## MT-ATP8 (ATP synthase F(0) complex subunit 8) in Gallus gallus

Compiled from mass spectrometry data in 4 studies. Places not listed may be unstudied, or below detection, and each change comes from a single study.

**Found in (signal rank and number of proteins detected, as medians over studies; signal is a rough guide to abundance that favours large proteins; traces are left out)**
  liver — no. 380 of 5300 (1 study)
  brain — no. 1100 of 6300 (1 study)
  DT40 cells — no. 1200 of 4100 (1 study)

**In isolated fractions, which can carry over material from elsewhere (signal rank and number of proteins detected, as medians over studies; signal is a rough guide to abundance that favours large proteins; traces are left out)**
  pectoralis major muscle, sarcoplasmic reticulum — no. 460 of 1700 (1 study)